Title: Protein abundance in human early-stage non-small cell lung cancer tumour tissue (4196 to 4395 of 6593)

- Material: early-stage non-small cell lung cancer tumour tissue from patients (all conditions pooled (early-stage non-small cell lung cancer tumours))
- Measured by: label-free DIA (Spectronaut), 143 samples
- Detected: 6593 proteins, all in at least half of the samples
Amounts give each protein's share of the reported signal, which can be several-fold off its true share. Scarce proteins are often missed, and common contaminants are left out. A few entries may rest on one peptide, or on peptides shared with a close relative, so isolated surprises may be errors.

- MAPKAPK2 [P49137]; 11 ppm
- NEBL [O76041]; 11 ppm, found in 141 of 143
- CNOT9 [Q92600]; 11 ppm
- CALCOCO2 [Q13137]; 11 ppm
- POLR1E [Q9GZS1]; 11 ppm
- PBRM1 [Q86U86]; 11 ppm
- FER1L6 [Q2WGJ9]; 11 ppm
- SMCHD1 [A6NHR9]; 10 ppm
- IGHV1-18 [A0A0C4DH31]; 10 ppm, found in 141 of 143
- HIF1AN [Q9NWT6]; 10 ppm
- DPEP1 [P16444]; 10 ppm
- CHAMP1 [Q96JM3]; 10 ppm
- OTUD6B [Q8N6M0]; 10 ppm
- ABCC3 [O15438]; 10 ppm
- SFT2D3 [Q587I9]; 10 ppm
- AKT2 [P31751]; 10 ppm
- ARHGEF38 [Q9NXL2]; 10 ppm, found in 138 of 143
- GLMN [Q92990]; 10 ppm
- MIPEP [Q99797]; 10 ppm
- RBM12B [Q8IXT5]; 10 ppm
- DAG1 [Q14118]; 10 ppm
- XRN1 [Q8IZH2]; 10 ppm
- DYM [Q7RTS9]; 10 ppm, found in 131 of 143
- UPP1 [Q16831]; 10 ppm, found in 141 of 143
- CPB2 [Q96IY4]; 10 ppm, found in 140 of 143
- MTARC2 [Q969Z3]; 10 ppm, found in 142 of 143
- ATP2B1 [P20020]; 10 ppm
- RRP12 [Q5JTH9]; 10 ppm
- RBM7 [Q9Y580]; 10 ppm
- SMARCD3 [Q6STE5]; 10 ppm, found in 141 of 143
- LAPTM4A [Q15012]; 10 ppm
- TRAFD1 [O14545]; 10 ppm
- STX11 [O75558]; 10 ppm, found in 140 of 143
- PRF1 [P14222]; 10 ppm, found in 142 of 143
- CDC42BPB [Q9Y5S2]; 10 ppm
- MUC16 [Q8WXI7]; 10 ppm
- FYB1 [O15117]; 10 ppm, found in 142 of 143
- PLSCR1 [O15162]; 10 ppm, found in 141 of 143
- BCAR1 [P56945]; 10 ppm
- EIF2AK4 [Q9P2K8]; 10 ppm
- TFB2M [Q9H5Q4]; 10 ppm
- RUSF1 [Q96GQ5]; 10 ppm
- ACIN1 [Q9UKV3]; 10 ppm
- SLFN11 [Q7Z7L1]; 10 ppm, found in 141 of 143
- PPIF [P30405]; 10 ppm
- UQCR10 [Q9UDW1]; 10 ppm, found in 138 of 143
- DERL1 [Q9BUN8]; 10 ppm, found in 141 of 143
- RRP9 [O43818]; 10 ppm
- TBC1D22A [Q8WUA7]; 10 ppm
- CDC23 [Q9UJX2]; 10 ppm, found in 141 of 143
- RIPK1 [Q13546]; 10 ppm
- CD2BP2 [O95400]; 10 ppm, found in 141 of 143
- SCEL [O95171]; 10 ppm, found in 142 of 143
- STAMBPL1 [Q96FJ0]; 10 ppm
- CCDC97 [Q96F63]; 10 ppm
- CRELD2 [Q6UXH1]; 10 ppm
- CCDC86 [Q9H6F5]; 10 ppm
- MINDY3 [Q9H8M7]; 10 ppm
- PXMP2 [Q9NR77]; 10 ppm
- FOXRED1 [Q96CU9]; 10 ppm
- SLC25A40 [Q8TBP6]; 10 ppm
- KPNA4 [O00629]; 10 ppm
- PUM1 [Q14671]; 10 ppm
- DNM1 [Q05193]; 10 ppm
- SYN2 [Q92777]; 10 ppm, found in 139 of 143
- MRPS27 [Q92552]; 10 ppm, found in 142 of 143
- ALDH1L1 [O75891]; 10 ppm, found in 139 of 143
- SPON1 [Q9HCB6]; 10 ppm, found in 142 of 143
- SYTL4 [Q96C24]; 10 ppm
- KIF13A [Q9H1H9]; 10 ppm
- SPATA31D3 [P0C874]; 10 ppm
- ARMCX1 [Q9P291]; 10 ppm
- C16orf89 [Q6UX73]; 10 ppm, found in 137 of 143
- CEP170B [Q9Y4F5]; 10 ppm, found in 141 of 143
- MRPL19 [P49406]; 10 ppm, found in 142 of 143
- XIAP [P98170]; 10 ppm
- UEVLD [Q8IX04]; 10 ppm, found in 142 of 143
- MAPKAPK3 [Q16644]; 10 ppm
- KPNA3 [O00505]; 10 ppm
- FGD6 [Q6ZV73]; 10 ppm
- IRF6 [O14896]; 10 ppm
- ARMC6 [Q6NXE6]; 10 ppm
- BPHL [Q86WA6]; 10 ppm
- CASK [O14936]; 10 ppm
- SLC27A2 [O14975]; 10 ppm
- PRIM2 [P49643]; 10 ppm
- STXBP3 [O00186]; 10 ppm
- HTRA3 [P83110]; 10 ppm
- SCRN2 [Q96FV2]; 10 ppm
- NAA20 [P61599]; 10 ppm, found in 142 of 143
- ASCC1 [Q8N9N2]; 10 ppm, found in 141 of 143
- GRPEL1 [Q9HAV7]; 10 ppm
- SYTL1 [Q8IYJ3]; 10 ppm
- EXOC6B [Q9Y2D4]; 10 ppm
- ANK2 [Q01484]; 10 ppm
- PGP [A6NDG6]; 10 ppm, found in 142 of 143
- UBE2J1 [Q9Y385]; 9.9 ppm
- SPTBN2 [O15020]; 9.9 ppm, found in 142 of 143
- NFYC [Q13952]; 9.9 ppm, found in 140 of 143
- MRPS14 [O60783]; 9.9 ppm, found in 141 of 143
- RMDN2 [Q96LZ7]; 9.9 ppm, found in 142 of 143
- CDK5 [Q00535]; 9.9 ppm
- COL22A1 [Q8NFW1]; 9.9 ppm
- TMPRSS4 [Q9NRS4]; 9.9 ppm, found in 139 of 143
- EXD2 [Q9NVH0]; 9.9 ppm
- RUNX1 [Q01196]; 9.9 ppm, found in 142 of 143
- LIN52 [ENSG00000205659.10]; 9.9 ppm, found in 141 of 143
- OSBPL9 [Q96SU4]; 9.9 ppm
- EPN1 [Q9Y6I3]; 9.9 ppm
- SLC35A2 [P78381]; 9.9 ppm
- FKBP7 [Q9Y680]; 9.9 ppm
- ALKBH5 [Q6P6C2]; 9.9 ppm
- ZFP91 [Q96JP5]; 9.9 ppm
- GIGYF2 [Q6Y7W6]; 9.8 ppm
- SLC49A4 [Q96SL1]; 9.8 ppm, found in 140 of 143
- TIMMDC1 [Q9NPL8]; 9.8 ppm
- CYGB [Q8WWM9]; 9.8 ppm
- TEX10 [Q9NXF1]; 9.8 ppm
- TMX2 [Q9Y320]; 9.8 ppm
- IGHV4-28 [A0A0C4DH34]; 9.8 ppm
- IGHV1-24 [A0A0C4DH33]; 9.8 ppm
- ARMC1 [Q9NVT9]; 9.8 ppm
- PIK3R1 [P27986]; 9.8 ppm, found in 141 of 143
- HRAS [P01112]; 9.8 ppm, found in 142 of 143
- PHF3 [Q92576]; 9.8 ppm
- RBMS1 [P29558]; 9.8 ppm, found in 142 of 143
- VPS35L [Q7Z3J2]; 9.8 ppm
- POGZ [Q7Z3K3]; 9.8 ppm
- SMAP1 [Q8IYB5]; 9.8 ppm
- PRSS8 [Q16651]; 9.8 ppm, found in 142 of 143
- RCOR1 [Q9UKL0]; 9.8 ppm
- PBX1 [P40424]; 9.8 ppm
- SPATS2L [Q9NUQ6]; 9.8 ppm, found in 141 of 143
- FYTTD1 [Q96QD9]; 9.7 ppm, found in 142 of 143
- IGLV3-19 [P01714]; 9.7 ppm, found in 142 of 143
- NOP53 [Q9NZM5]; 9.7 ppm
- SAMD1 [ENSG00000141858.11]; 9.7 ppm
- GPHN [Q9NQX3]; 9.7 ppm, found in 140 of 143
- IGLV8-61 [A0A075B6I0]; 9.7 ppm, found in 139 of 143
- CDKN2A [ENSG00000147889.17]; 9.7 ppm, found in 142 of 143
- FHIP2A [Q5W0V3]; 9.7 ppm
- RRM2B [Q7LG56]; 9.7 ppm
- MIOS [Q9NXC5]; 9.7 ppm
- NUDT16L1 [Q9BRJ7]; 9.7 ppm
- SERPINE2 [P07093]; 9.7 ppm, found in 141 of 143
- ELMOD2 [Q8IZ81]; 9.7 ppm
- TRBC1 [ENSG00000281981.2]; 9.7 ppm, found in 138 of 143
- CDH2 [P19022]; 9.7 ppm, found in 141 of 143
- LCMT1 [Q9UIC8]; 9.6 ppm, found in 142 of 143
- LRRC1 [Q9BTT6]; 9.6 ppm
- LRRC75A [Q8NAA5]; 9.6 ppm, found in 139 of 143
- BCL2L1 [Q07817]; 9.6 ppm
- MKI67 [P46013]; 9.6 ppm
- SDE2 [Q6IQ49]; 9.6 ppm
- ECE1 [P42892]; 9.6 ppm
- TLE1 [Q04724]; 9.6 ppm, found in 141 of 143
- RPUSD3 [Q6P087]; 9.6 ppm
- EXOG [Q9Y2C4]; 9.6 ppm
- BTD [P43251]; 9.6 ppm
- NACC1 [Q96RE7]; 9.6 ppm
- PRNP [P04156]; 9.6 ppm, found in 141 of 143
- SENP3 [Q9H4L4]; 9.6 ppm, found in 139 of 143
- FAM83F [Q8NEG4]; 9.6 ppm, found in 141 of 143
- IGFBP5 [P24593]; 9.5 ppm
- IKBKB [O14920]; 9.5 ppm, found in 142 of 143
- F10 [P00742]; 9.5 ppm, found in 141 of 143
- CFHR2 [P36980]; 9.5 ppm
- FAHD2B [Q6P2I3]; 9.5 ppm, found in 142 of 143
- BID [P55957]; 9.5 ppm
- SRSF11 [Q05519]; 9.5 ppm
- COLEC12 [Q5KU26]; 9.5 ppm, found in 142 of 143
- EMC7 [Q9NPA0]; 9.5 ppm
- ITSN2 [Q9NZM3]; 9.5 ppm, found in 141 of 143
- ZC3H14 [Q6PJT7]; 9.5 ppm
- PHF2 [O75151]; 9.5 ppm
- ADNP [Q9H2P0]; 9.5 ppm
- SNX8 [Q9Y5X2]; 9.5 ppm, found in 142 of 143
- CASP10 [Q92851]; 9.5 ppm
- EIF2B3 [Q9NR50]; 9.5 ppm
- REL [Q04864]; 9.5 ppm
- GNAO1 [P09471]; 9.4 ppm
- ZMAT2 [Q96NC0]; 9.4 ppm
- BORCS5 [Q969J3]; 9.4 ppm
- TUBGCP6 [Q96RT7]; 9.4 ppm
- IRAK4 [Q9NWZ3]; 9.4 ppm
- ACTMAP [Q5BKX5]; 9.4 ppm, found in 141 of 143
- MEPCE [Q7L2J0]; 9.4 ppm
- MAGI3 [Q5TCQ9]; 9.4 ppm
- CAPN7 [Q9Y6W3]; 9.4 ppm
- CHID1 [Q9BWS9]; 9.4 ppm
- CIC [Q96RK0]; 9.4 ppm, found in 141 of 143
- MYO5B [Q9ULV0]; 9.4 ppm, found in 142 of 143
- RRP7A [Q9Y3A4]; 9.4 ppm, found in 142 of 143
- ELP1 [O95163]; 9.4 ppm, found in 142 of 143
- SPG7 [Q9UQ90]; 9.4 ppm
- GPR108 [Q9NPR9]; 9.4 ppm, found in 141 of 143
- ARHGAP25 [P42331]; 9.4 ppm
- NCK2 [O43639]; 9.3 ppm
- GNG2 [P59768]; 9.3 ppm, found in 142 of 143
- MED6 [O75586]; 9.3 ppm